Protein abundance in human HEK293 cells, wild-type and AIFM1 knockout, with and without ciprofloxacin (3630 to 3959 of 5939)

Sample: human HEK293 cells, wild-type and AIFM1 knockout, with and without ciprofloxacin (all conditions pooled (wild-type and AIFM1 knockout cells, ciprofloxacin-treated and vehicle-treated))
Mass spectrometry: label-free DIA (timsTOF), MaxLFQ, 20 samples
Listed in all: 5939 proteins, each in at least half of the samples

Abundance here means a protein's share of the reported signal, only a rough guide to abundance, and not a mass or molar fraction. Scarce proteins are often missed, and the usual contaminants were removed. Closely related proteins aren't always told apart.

ABHD10 (Palmitoyl-protein thioesterase ABHD10, mitochondrial) [Q9NUJ1]: 36 ppm; MED12 (Mediator of RNA polymerase II transcription subunit 12) [Q93074]: 36 ppm; RALGAPA2 (Ral GTPase-activating protein subunit alpha-2) [Q2PPJ7]: 36 ppm; IMP4 (U3 small nucleolar ribonucleoprotein protein IMP4) [Q96G21]: 36 ppm, detected in 19 of 20; RPS6KB1 (Ribosomal protein S6 kinase beta-1) [P23443]: 36 ppm; PIAS1 (E3 SUMO-protein ligase PIAS1) [O75925]: 36 ppm; CCZ1B/CCZ1 (Vacuolar fusion protein CCZ1 homolog B) [P86790]: 36 ppm; PACSIN3 (Protein kinase C and casein kinase substrate in neurons protein 3) [Q9UKS6]: 36 ppm; SNAPC4 (snRNA-activating protein complex subunit 4) [Q5SXM2]: 36 ppm; SLC25A30 (Kidney mitochondrial carrier protein 1) [Q5SVS4]: 36 ppm; ARMT1 (Damage-control phosphatase ARMT1) [Q9H993]: 36 ppm; KLC4 (Kinesin light chain 4) [Q9NSK0]: 36 ppm; ZNF629 (Zinc finger protein 629) [Q9UEG4]: 36 ppm.
RAB27A (Ras-related protein Rab-27A) [P51159]: 36 ppm; TRMT10A (tRNA methyltransferase 10 homolog A) [Q8TBZ6]: 36 ppm; GALNS (N-acetylgalactosamine-6-sulfatase) [P34059]: 36 ppm; WIZ (Protein Wiz) [O95785]: 36 ppm; CHML (Rab proteins geranylgeranyltransferase component A 2) [P26374]: 35 ppm; FAM177A1 (Protein FAM177A1) [Q8N128]: 35 ppm; PDCD2 (Programmed cell death protein 2) [Q16342]: 35 ppm; DGKE (Diacylglycerol kinase epsilon) [P52429]: 35 ppm; HEATR6 (HEAT repeat-containing protein 6) [Q6AI08]: 35 ppm; LTN1 (E3 ubiquitin-protein ligase listerin) [O94822]: 35 ppm; RPE (Ribulose-phosphate 3-epimerase) [Q96AT9]: 35 ppm, detected in 19 of 20; ANAPC5 (Anaphase-promoting complex subunit 5) [Q9UJX4]: 35 ppm; PSME3 (Proteasome activator complex subunit 3) [P61289]: 35 ppm.
TK1 (Thymidine kinase, cytosolic) [P04183]: 35 ppm; SNX4 (Sorting nexin-4) [O95219]: 35 ppm; YPEL5 (Protein yippee-like 5) [P62699]: 35 ppm; EZH2 (Histone-lysine N-methyltransferase EZH2) [Q15910]: 35 ppm, detected in 19 of 20; EP400 (E1A-binding protein p400) [Q96L91]: 35 ppm; GAN (Gigaxonin) [Q9H2C0]: 35 ppm; GSE1 (Genetic suppressor element 1) [Q14687]: 35 ppm; SHMT1 (Serine hydroxymethyltransferase, cytosolic) [P34896]: 35 ppm; MAPKAP1 (Target of rapamycin complex 2 subunit MAPKAP1) [Q9BPZ7]: 35 ppm; ORC2 (Origin recognition complex subunit 2) [Q13416]: 35 ppm; PCTP (Phosphatidylcholine transfer protein) [Q9UKL6]: 35 ppm; MDC1 (Mediator of DNA damage checkpoint protein 1) [Q14676]: 35 ppm; TYK2 (Non-receptor tyrosine-protein kinase TYK2) [P29597]: 35 ppm.
PODXL2 (Podocalyxin-like protein 2) [Q9NZ53]: 35 ppm; RABEP1 (Rab GTPase-binding effector protein 1) [Q15276]: 35 ppm; SCARB1 (Scavenger receptor class B member 1) [Q8WTV0]: 35 ppm; PDCD2L (Programmed cell death protein 2-like) [Q9BRP1]: 35 ppm; WRAP73 (WD repeat-containing protein WRAP73) [Q9P2S5]: 35 ppm; ZFYVE19 (Abscission/NoCut checkpoint regulator) [Q96K21]: 35 ppm; ATE1 (Arginyl-tRNA--protein transferase 1) [O95260]: 35 ppm; MOB2 (MOB kinase activator 2) [Q70IA6]: 35 ppm; ITGA5 (Integrin alpha-5) [P08648]: 35 ppm; STAM (Signal transducing adapter molecule 1) [Q92783]: 35 ppm; WASH3P/WASH2P (Putative WAS protein family homolog 3) [C4AMC7]: 35 ppm, detected in 19 of 20; BCAS3 (BCAS3 microtubule associated cell migration factor) [Q9H6U6]: 35 ppm; HELZ (Probable helicase with zinc finger domain) [P42694]: 35 ppm.
MAP3K21 (Mitogen-activated protein kinase kinase kinase 21) [Q5TCX8]: 35 ppm; ITPR2 (Inositol 1,4,5-trisphosphate-gated calcium channel ITPR2) [Q14571]: 35 ppm; SIK3 (Serine/threonine-protein kinase SIK3) [Q9Y2K2]: 35 ppm; XPR1 (Solute carrier family 53 member 1) [Q9UBH6]: 35 ppm; CHDH (Choline dehydrogenase, mitochondrial) [Q8NE62]: 35 ppm; ATP6V0A2 (V-type proton ATPase 116 kDa subunit a 2) [Q9Y487]: 35 ppm; INF2 (Inverted formin-2) [Q27J81]: 35 ppm; PTPRA (Receptor-type tyrosine-protein phosphatase alpha) [P18433]: 35 ppm; GHDC (GH3 domain-containing protein) [Q8N2G8]: 35 ppm; KIFC1 (Kinesin-like protein KIFC1) [Q9BW19]: 35 ppm; TMEM14C (Transmembrane protein 14C) [Q9P0S9]: 35 ppm; ZNF687 (Zinc finger protein 687) [Q8N1G0]: 35 ppm; DCPS (m7GpppX diphosphatase) [Q96C86]: 35 ppm.
BBS7 (BBSome complex member BBS7) [Q8IWZ6]: 35 ppm; NDUFB5 (NADH dehydrogenase [ubiquinone] 1 beta subcomplex subunit 5, mitochondrial) [O43674]: 35 ppm, detected in 19 of 20; GPATCH1 (G patch domain-containing protein 1) [Q9BRR8]: 35 ppm; PPM1E (Protein phosphatase 1E) [Q8WY54]: 35 ppm; L1RE1 (LINE-1 retrotransposable element ORF1 protein) [Q9UN81]: 35 ppm; SMG6 (Telomerase-binding protein EST1A) [Q86US8]: 35 ppm; SHKBP1 (SH3KBP1-binding protein 1) [Q8TBC3]: 34 ppm; HDHD2 (Haloacid dehalogenase-like hydrolase domain-containing protein 2) [Q9H0R4]: 34 ppm; TRIO (Triple functional domain protein) [O75962]: 34 ppm; POM121C (Nuclear envelope pore membrane protein POM 121C) [A8CG34]: 34 ppm; MAP3K2 (Mitogen-activated protein kinase kinase kinase 2) [Q9Y2U5]: 34 ppm; RPUSD2 (Pseudouridylate synthase RPUSD2) [Q8IZ73]: 34 ppm; ANXA7 (Annexin A7) [P20073]: 34 ppm.
IRF2BP2 (Interferon regulatory factor 2-binding protein 2) [Q7Z5L9]: 34 ppm; RBM6 (RNA-binding protein 6) [P78332]: 34 ppm; GGT7 (Glutathione hydrolase 7) [Q9UJ14]: 34 ppm; HECTD4 (Probable E3 ubiquitin-protein ligase HECTD4) [Q9Y4D8]: 34 ppm; SUZ12 (Polycomb protein SUZ12) [Q15022]: 34 ppm; SLC7A3 (Cationic amino acid transporter 3) [Q8WY07]: 34 ppm; RASAL2 (Ras GTPase-activating protein nGAP) [Q9UJF2]: 34 ppm; ALDH4A1 (Delta-1-pyrroline-5-carboxylate dehydrogenase, mitochondrial) [P30038]: 34 ppm; TAX1BP1 (Tax1-binding protein 1) [Q86VP1]: 34 ppm; ADAMTS1 (A disintegrin and metalloproteinase with thrombospondin motifs 1) [Q9UHI8]: 34 ppm; GEN1 (Flap endonuclease GEN homolog 1) [Q17RS7]: 34 ppm; DENND6A (Protein DENND6A) [Q8IWF6]: 34 ppm; WDTC1 (WD and tetratricopeptide repeats protein 1) [Q8N5D0]: 34 ppm.
CYP20A1 (Cytochrome P450 20A1) [Q6UW02]: 34 ppm; SLC33A1 (Acetyl-coenzyme A transporter 1) [O00400]: 34 ppm; NCKIPSD (NCK-interacting protein with SH3 domain) [Q9NZQ3]: 34 ppm, detected in 18 of 20; CPT2 (Carnitine O-palmitoyltransferase 2, mitochondrial) [P23786]: 34 ppm; FIG4 (Polyphosphoinositide phosphatase) [Q92562]: 34 ppm; CRYBG3 (Very large A-kinase anchor protein) [Q68DQ2]: 34 ppm; MCM3AP (Germinal-center associated nuclear protein) [O60318]: 34 ppm; GPN1 (GPN-loop GTPase 1) [Q9HCN4]: 34 ppm; THOC1 (THO complex subunit 1) [Q96FV9]: 34 ppm; AKT2 (RAC-beta serine/threonine-protein kinase) [P31751]: 34 ppm; MYO1D (Unconventional myosin-Id) [O94832]: 34 ppm; PCYOX1L (Prenylcysteine oxidase 1-like) [Q8NBM8]: 34 ppm; CCDC43 (Coiled-coil domain-containing protein 43) [Q96MW1]: 34 ppm, detected in 19 of 20.
ATP2B4 (Plasma membrane calcium-transporting ATPase 4) [P23634]: 34 ppm; EED (Polycomb protein EED) [O75530]: 34 ppm; XAB2 (Pre-mRNA-splicing factor SYF1) [Q9HCS7]: 34 ppm; ATP6AP2 (Renin receptor) [O75787]: 34 ppm; JUN (Transcription factor Jun) [P05412]: 34 ppm; KIF18B (Kinesin-like protein KIF18B) [Q86Y91]: 34 ppm, detected in 19 of 20; LAMB1 (Laminin subunit beta-1) [P07942]: 34 ppm; PDCL3 (Phosducin-like protein 3) [Q9H2J4]: 34 ppm; EIF3J (Eukaryotic translation initiation factor 3 subunit J) [O75822]: 34 ppm, detected in 19 of 20; DYNC2I2 (Cytoplasmic dynein 2 intermediate chain 2) [Q96EX3]: 34 ppm; PLEKHF2 (Pleckstrin homology domain-containing family F member 2) [Q9H8W4]: 34 ppm, detected in 15 of 20; GNAI1 (Guanine nucleotide-binding protein G(i) subunit alpha-1) [P63096]: 34 ppm; STX17 (Syntaxin-17) [P56962]: 34 ppm.
EXOSC6 (Exosome complex component MTR3) [Q5RKV6]: 33 ppm; PMVK (Phosphomevalonate kinase) [Q15126]: 33 ppm; XPO6 (Exportin-6) [Q96QU8]: 33 ppm; MSH3 (DNA mismatch repair protein Msh3) [P20585]: 33 ppm; SRBD1 (S1 RNA-binding domain-containing protein 1) [Q8N5C6]: 33 ppm; SMARCA1 (SWI/SNF-related matrix-associated actin-dependent regulator of chromatin subfamily A member 1) [P28370]: 33 ppm; ASDURF (ASNSD1 upstream open reading frame protein) [L0R819]: 33 ppm; EIF1AD (Probable RNA-binding protein EIF1AD) [Q8N9N8]: 33 ppm; FOXRED1 (FAD-dependent oxidoreductase domain-containing protein 1) [Q96CU9]: 33 ppm; GTPBP2 (GTP-binding protein 2) [Q9BX10]: 33 ppm; SMG1 (Serine/threonine-protein kinase SMG1) [Q96Q15]: 33 ppm; CDC23 (Cell division cycle protein 23 homolog) [Q9UJX2]: 33 ppm; NFXL1 (NF-X1-type zinc finger protein NFXL1) [Q6ZNB6]: 33 ppm.
DHX35 (Probable ATP-dependent RNA helicase DHX35) [Q9H5Z1]: 33 ppm; GNL2 (Nucleolar GTP-binding protein 2) [Q13823]: 33 ppm; GTF2A1 (Transcription initiation factor IIA subunit 1) [P52655]: 33 ppm, detected in 16 of 20; PTBP3 (Polypyrimidine tract-binding protein 3) [O95758]: 33 ppm; KCTD3 (BTB/POZ domain-containing protein KCTD3) [Q9Y597]: 33 ppm; EML3 (Echinoderm microtubule-associated protein-like 3) [Q32P44]: 33 ppm; UVRAG (UV radiation resistance-associated gene protein) [Q9P2Y5]: 33 ppm; DHX37 (Probable ATP-dependent RNA helicase DHX37) [Q8IY37]: 33 ppm; PRMT6 (Protein arginine N-methyltransferase 6) [Q96LA8]: 33 ppm; DNAJB2 (DnaJ homolog subfamily B member 2) [P25686]: 33 ppm; LRRC41 (Leucine-rich repeat-containing protein 41) [Q15345]: 33 ppm; UROD (Uroporphyrinogen decarboxylase) [P06132]: 33 ppm; PTPRK (Receptor-type tyrosine-protein phosphatase kappa) [Q15262]: 33 ppm, detected in 16 of 20.
IFT70A (Intraflagellar transport protein 70A) [Q86WT1]: 33 ppm; WWP2 (NEDD4-like E3 ubiquitin-protein ligase WWP2) [O00308]: 33 ppm; ZHX1 (Zinc fingers and homeoboxes protein 1) [Q9UKY1]: 33 ppm; DPF1 (Zinc finger protein neuro-d4) [Q92782]: 33 ppm, detected in 19 of 20; PRPF38A (Pre-mRNA-splicing factor 38A) [Q8NAV1]: 33 ppm; TENM3 (Teneurin-3) [Q9P273]: 33 ppm; ENDOG (Endonuclease G, mitochondrial) [Q14249]: 33 ppm; YTHDF1 (YTH domain-containing family protein 1) [Q9BYJ9]: 33 ppm; KIFAP3 (Kinesin-associated protein 3) [Q92845]: 33 ppm; PHLDB1 (Pleckstrin homology-like domain family B member 1) [Q86UU1]: 33 ppm; COQ5 (2-methoxy-6-polyprenyl-1,4-benzoquinol methylase, mitochondrial) [Q5HYK3]: 33 ppm; CCNB2 (G2/mitotic-specific cyclin-B2) [O95067]: 33 ppm, detected in 18 of 20; STK24 (Serine/threonine-protein kinase 24) [Q9Y6E0]: 33 ppm.
TRAPPC5 (Trafficking protein particle complex subunit 5) [Q8IUR0]: 33 ppm, detected in 19 of 20; BTF3L4 (Transcription factor BTF3 homolog 4) [Q96K17]: 33 ppm, detected in 19 of 20; FKRP (Ribitol 5-phosphate transferase FKRP) [Q9H9S5]: 33 ppm; CPS1 (Carbamoyl-phosphate synthase [ammonia], mitochondrial) [P31327]: 33 ppm, detected in 19 of 20; PTGR3 (Prostaglandin reductase 3) [Q8N4Q0]: 33 ppm; TIAM1 (Rho guanine nucleotide exchange factor TIAM1) [Q13009]: 33 ppm; RABL2A/RABL2B (Rab-like protein 2A) [Q9UBK7]: 33 ppm; RIPK2 (Receptor-interacting serine/threonine-protein kinase 2) [O43353]: 33 ppm; NIPBL (Nipped-B-like protein) [Q6KC79]: 33 ppm; FN3KRP (Ketosamine-3-kinase) [Q9HA64]: 33 ppm; ALKBH5 (RNA demethylase ALKBH5) [Q6P6C2]: 33 ppm; UCKL1 (Uridine-cytidine kinase-like 1) [Q9NWZ5]: 33 ppm; CAMSAP2 (Calmodulin-regulated spectrin-associated protein 2) [Q08AD1]: 32 ppm.
NDUFAF7 (Protein arginine methyltransferase NDUFAF7, mitochondrial) [Q7L592]: 32 ppm; RCCD1 (RCC1 domain-containing protein 1) [A6NED2]: 32 ppm; NR3C1 (Glucocorticoid receptor) [P04150]: 32 ppm; TBC1D2B (TBC1 domain family member 2B) [Q9UPU7]: 32 ppm; SNX29 (Sorting nexin-29) [Q8TEQ0]: 32 ppm; ZHX2 (Zinc fingers and homeoboxes protein 2) [Q9Y6X8]: 32 ppm; CCP110 (Centriolar coiled-coil protein of 110 kDa) [O43303]: 32 ppm; TLN2 (Talin-2) [Q9Y4G6]: 32 ppm; PDCD11 (Protein RRP5 homolog) [Q14690]: 32 ppm; DROSHA (Ribonuclease 3) [Q9NRR4]: 32 ppm; ZIC2 (Zinc finger protein ZIC 2) [O95409]: 32 ppm, detected in 15 of 20; RANGRF (Ran guanine nucleotide release factor) [Q9HD47]: 32 ppm; ADCK1 (AarF domain-containing protein kinase 1) [Q86TW2]: 32 ppm.
ZSWIM8 (Zinc finger SWIM domain-containing protein 8) [A7E2V4]: 32 ppm; CIAO2A (Cytosolic iron-sulfur assembly component 2A) [Q9H5X1]: 32 ppm; MECOM (Histone-lysine N-methyltransferase MECOM) [Q03112]: 32 ppm, detected in 19 of 20; ZYG11B (Protein zyg-11 homolog B) [Q9C0D3]: 32 ppm; SAP30BP (SAP30-binding protein) [Q9UHR5]: 32 ppm; TUT1 (Speckle targeted PIP5K1A-regulated poly(A) polymerase) [Q9H6E5]: 32 ppm; GATB (Glutamyl-tRNA(Gln) amidotransferase subunit B, mitochondrial) [O75879]: 32 ppm; NDC80 (Kinetochore protein NDC80 homolog) [O14777]: 32 ppm; AHCYL2 (Adenosylhomocysteinase 3) [Q96HN2]: 32 ppm, detected in 19 of 20; CIZ1 (Cip1-interacting zinc finger protein) [Q9ULV3]: 32 ppm; TRIM11 (E3 ubiquitin-protein ligase TRIM11) [Q96F44]: 32 ppm; NELFCD (Negative elongation factor C/D) [Q8IXH7]: 32 ppm; IKBKB (Inhibitor of nuclear factor kappa-B kinase subunit beta) [O14920]: 32 ppm.
ARHGEF40 (Rho guanine nucleotide exchange factor 40) [Q8TER5]: 32 ppm; ORC3 (Origin recognition complex subunit 3) [Q9UBD5]: 32 ppm; SLC25A29 (Mitochondrial basic amino acids transporter) [Q8N8R3]: 32 ppm; SLC27A1 (Long-chain fatty acid transport protein 1) [Q6PCB7]: 32 ppm; AFG2B (ATPase family gene 2 protein homolog B) [Q9BVQ7]: 32 ppm; TMEM160 (Transmembrane protein 160) [Q9NX00]: 32 ppm, detected in 17 of 20; SHOC2 (Leucine-rich repeat protein SHOC-2) [Q9UQ13]: 32 ppm; WASHC3 (WASH complex subunit 3) [Q9Y3C0]: 32 ppm; PAXIP1 (PAX-interacting protein 1) [Q6ZW49]: 32 ppm; PSEN1 (Presenilin-1) [P49768]: 32 ppm; ARL10 (ADP-ribosylation factor-like protein 10) [Q8N8L6]: 32 ppm; STK4 (Serine/threonine-protein kinase 4) [Q13043]: 32 ppm; THAP11 (THAP domain-containing protein 11) [Q96EK4]: 32 ppm.
ZNF507 (Zinc finger protein 507) [Q8TCN5]: 32 ppm; CLK2 (Dual specificity protein kinase CLK2) [P49760]: 32 ppm; YEATS2 (YEATS domain-containing protein 2) [Q9ULM3]: 32 ppm; DNAJC21 (DnaJ homolog subfamily C member 21) [Q5F1R6]: 32 ppm; SLC4A2 (Anion exchange protein 2) [P04920]: 32 ppm; CBX2 (Chromobox protein homolog 2) [Q14781]: 32 ppm; TTC21B (Tetratricopeptide repeat protein 21B) [Q7Z4L5]: 32 ppm; SCML2 (Sex comb on midleg-like protein 2) [Q9UQR0]: 32 ppm; ZNF609 (Zinc finger protein 609) [O15014]: 32 ppm; SF3B5 (Splicing factor 3B subunit 5) [Q9BWJ5]: 32 ppm; TRIOBP (TRIO and F-actin-binding protein) [Q9H2D6]: 32 ppm; CERS5 (Ceramide synthase 5) [Q8N5B7]: 32 ppm; EDEM3 (ER degradation-enhancing alpha-mannosidase-like protein 3) [Q9BZQ6]: 32 ppm.
PRP4K (Serine/threonine-protein kinase PRP4 homolog) [Q13523]: 32 ppm; ERH (Enhancer of rudimentary homolog) [P84090]: 32 ppm; ADPRS (ADP-ribosylhydrolase ARH3) [Q9NX46]: 32 ppm; MTX1 (Metaxin-1) [Q13505]: 32 ppm; PPP4R2 (Serine/threonine-protein phosphatase 4 regulatory subunit 2) [Q9NY27]: 32 ppm; LUZP1 (Leucine zipper protein 1) [Q86V48]: 32 ppm; SF3A2 (Splicing factor 3A subunit 2) [Q15428]: 32 ppm; KLHL22 (Kelch-like protein 22) [Q53GT1]: 32 ppm; RCOR3 (REST corepressor 3) [Q9P2K3]: 31 ppm; NAA30 (N-alpha-acetyltransferase 30) [Q147X3]: 31 ppm; DHODH (Dihydroorotate dehydrogenase (quinone), mitochondrial) [Q02127]: 31 ppm; CRAT (Carnitine O-acetyltransferase) [P43155]: 31 ppm, detected in 19 of 20; CTSA (Lysosomal protective protein) [P10619]: 31 ppm.
FOXO4 (Forkhead box protein O4) [P98177]: 31 ppm, detected in 18 of 20; PLEKHA1 (Pleckstrin homology domain-containing family A member 1) [Q9HB21]: 31 ppm; PAN3 (PAN2-PAN3 deadenylation complex subunit PAN3) [Q58A45]: 31 ppm; CIAO3 (Cytosolic iron-sulfur assembly component 3) [Q9H6Q4]: 31 ppm; HP1BP3 (Heterochromatin protein 1-binding protein 3) [Q5SSJ5]: 31 ppm, detected in 19 of 20; PFDN4 (Prefoldin subunit 4) [Q9NQP4]: 31 ppm; LHPP (Phospholysine phosphohistidine inorganic pyrophosphate phosphatase) [Q9H008]: 31 ppm; PGM2L1 (Glucose 1,6-bisphosphate synthase) [Q6PCE3]: 31 ppm; COMMD3 (COMM domain-containing protein 3) [Q9UBI1]: 31 ppm; ALG2 (Alpha-1,3/1,6-mannosyltransferase ALG2) [Q9H553]: 31 ppm; STIM2 (Stromal interaction molecule 2) [Q9P246]: 31 ppm; POLE4 (DNA polymerase epsilon subunit 4) [Q9NR33]: 31 ppm; KCT2 (Keratinocyte-associated transmembrane protein 2) [Q8NC54]: 31 ppm.
CGGBP1 (CGG triplet repeat-binding protein 1) [Q9UFW8]: 31 ppm, detected in 17 of 20; ACTMAP (Actin maturation protease) [Q5BKX5]: 31 ppm; GIT2 (ARF GTPase-activating protein GIT2) [Q14161]: 31 ppm; MEAK7 (MTOR-associated protein MEAK7) [Q6P9B6]: 31 ppm; ZMIZ1 (Zinc finger MIZ domain-containing protein 1) [Q9ULJ6]: 31 ppm, detected in 19 of 20; TRMT6 (tRNA (adenine(58)-N(1))-methyltransferase non-catalytic subunit TRM6) [Q9UJA5]: 31 ppm; PIGX (GPI alpha-1,4-mannosyltransferase I, stabilizing subunit) [Q8TBF5]: 31 ppm, detected in 19 of 20; INPP1 (Inositol polyphosphate 1-phosphatase) [P49441]: 31 ppm; CHPF2 (Chondroitin sulfate glucuronyltransferase) [Q9P2E5]: 31 ppm; RAD54B (DNA repair and recombination protein RAD54B) [Q9Y620]: 31 ppm; VPS8 (Vacuolar protein sorting-associated protein 8 homolog) [Q8N3P4]: 31 ppm; NOC3L (Nucleolar complex protein 3 homolog) [Q8WTT2]: 31 ppm; MRPL49 (Large ribosomal subunit protein mL49) [Q13405]: 31 ppm.
MAP7 (Ensconsin) [Q14244]: 31 ppm; EIF1B/EIF1 (Eukaryotic translation initiation factor 1b) [O60739]: 31 ppm, detected in 19 of 20; DDX56 (Probable ATP-dependent RNA helicase DDX56) [Q9NY93]: 31 ppm; GMEB2 (Glucocorticoid modulatory element-binding protein 2) [Q9UKD1]: 31 ppm, detected in 19 of 20; FBXW8 (F-box/WD repeat-containing protein 8) [Q8N3Y1]: 31 ppm; TNIP1 (TNFAIP3-interacting protein 1) [Q15025]: 31 ppm; CAP2 (Adenylyl cyclase-associated protein 2) [P40123]: 31 ppm; AAMDC (Mth938 domain-containing protein) [Q9H7C9]: 31 ppm; MFN1 (Mitofusin-1) [Q8IWA4]: 31 ppm; NOA1 (Nitric oxide-associated protein 1) [Q8NC60]: 31 ppm; NUMBL (Numb-like protein) [Q9Y6R0]: 31 ppm, detected in 14 of 20; RASA1 (Ras GTPase-activating protein 1) [P20936]: 31 ppm; GCA (Grancalcin) [P28676]: 31 ppm.
ASCC1 (Activating signal cointegrator 1 complex subunit 1) [Q8N9N2]: 31 ppm; ATP11C (Phospholipid-transporting ATPase IG) [Q8NB49]: 31 ppm; RILPL1 (RILP-like protein 1) [Q5EBL4]: 31 ppm; NSUN6 (tRNA (cytosine(72)-C(5))-methyltransferase NSUN6) [Q8TEA1]: 31 ppm; MBOAT2 (Membrane-bound glycerophospholipid O-acyltransferase 2) [Q6ZWT7]: 31 ppm; NAA50 (N-alpha-acetyltransferase 50) [Q9GZZ1]: 31 ppm; DECR2 (Peroxisomal 2,4-dienoyl-CoA reductase [(3E)-enoyl-CoA-producing]) [Q9NUI1]: 31 ppm; IVNS1ABP (Influenza virus NS1A-binding protein) [Q9Y6Y0]: 31 ppm; FRG1 (Protein FRG1) [Q14331]: 31 ppm; PIAS4 (E3 SUMO-protein ligase PIAS4) [Q8N2W9]: 31 ppm; NKTR (NK-tumor recognition protein) [P30414]: 31 ppm; ULK1 (Serine/threonine-protein kinase ULK1) [O75385]: 31 ppm; BAP1 (Ubiquitin carboxyl-terminal hydrolase BAP1) [Q92560]: 31 ppm.
ARL14EP (ARL14 effector protein) [Q8N8R7]: 31 ppm; COMMD2 (COMM domain-containing protein 2) [Q86X83]: 31 ppm; ERAP1 (Endoplasmic reticulum aminopeptidase 1) [Q9NZ08]: 31 ppm; MLYCD (Malonyl-CoA decarboxylase, mitochondrial) [O95822]: 31 ppm; FXR2 (RNA-binding protein FXR2) [P51116]: 31 ppm; MAP3K6 (Mitogen-activated protein kinase kinase kinase 6) [O95382]: 31 ppm; KIF1C (Kinesin-like protein KIF1C) [O43896]: 31 ppm; DYRK1A (Dual specificity tyrosine-phosphorylation-regulated kinase 1A) [Q13627]: 31 ppm; THTPA (Thiamine-triphosphatase) [Q9BU02]: 31 ppm; MRPL10 (Large ribosomal subunit protein uL10m) [Q7Z7H8]: 31 ppm, detected in 19 of 20; H1-10 (Histone H1.10) [Q92522]: 30 ppm, detected in 19 of 20; SLC1A4 (Neutral amino acid transporter A) [P43007]: 30 ppm, detected in 17 of 20; MIER3 (Mesoderm induction early response protein 3) [Q7Z3K6]: 30 ppm.
NEK4 (Serine/threonine-protein kinase Nek4) [P51957]: 30 ppm; GOLM1 (Golgi membrane protein 1) [Q8NBJ4]: 30 ppm, detected in 18 of 20; EEF2K (Eukaryotic elongation factor 2 kinase) [O00418]: 30 ppm; VBP1 (Prefoldin subunit 3) [P61758]: 30 ppm; GAB1 (GRB2-associated-binding protein 1) [Q13480]: 30 ppm; MTRR (Methionine synthase reductase) [Q9UBK8]: 30 ppm; COPS3 (COP9 signalosome complex subunit 3) [Q9UNS2]: 30 ppm; ATN1 (Atrophin-1) [P54259]: 30 ppm; CCDC117 (Coiled-coil domain-containing protein 117) [Q8IWD4]: 30 ppm; ZNF24 (Zinc finger protein 24) [P17028]: 30 ppm; YIF1A (Protein YIF1A) [O95070]: 30 ppm; THNSL1 (Threonine synthase-like 1) [Q8IYQ7]: 30 ppm; PPAN (Suppressor of SWI4 1 homolog) [Q9NQ55]: 30 ppm.
DCUN1D5 (DCN1-like protein 5) [Q9BTE7]: 30 ppm; C9orf40 (Uncharacterized protein C9orf40) [Q8IXQ3]: 30 ppm; NHSL3 (NHS-like protein 3) [Q9P206]: 30 ppm; SLC37A4 (Glucose-6-phosphate exchanger SLC37A4) [O43826]: 30 ppm; SDHB (Succinate dehydrogenase [ubiquinone] iron-sulfur subunit, mitochondrial) [P21912]: 30 ppm; KLC2 (Kinesin light chain 2) [Q9H0B6]: 30 ppm; ASPM (Abnormal spindle-like microcephaly-associated protein) [Q8IZT6]: 30 ppm; ATP7B (Copper-transporting ATPase 2) [P35670]: 30 ppm; PSMG3 (Proteasome assembly chaperone 3) [Q9BT73]: 30 ppm; AMOTL1 (Angiomotin-like protein 1) [Q8IY63]: 30 ppm; HIBCH (3-hydroxyisobutyryl-CoA hydrolase, mitochondrial) [Q6NVY1]: 30 ppm; MTARC1 (Mitochondrial amidoxime-reducing component 1) [Q5VT66]: 30 ppm; EHMT2 (Histone-lysine N-methyltransferase EHMT2) [Q96KQ7]: 30 ppm.
ECSIT (Evolutionarily conserved signaling intermediate in Toll pathway, mitochondrial) [Q9BQ95]: 30 ppm; GPR107 (Protein GPR107) [Q5VW38]: 30 ppm; NBR1 (Next to BRCA1 gene 1 protein) [Q14596]: 30 ppm; FAM117B (Protein FAM117B) [Q6P1L5]: 30 ppm; GDAP2 (Ganglioside-induced differentiation-associated protein 2) [Q9NXN4]: 30 ppm.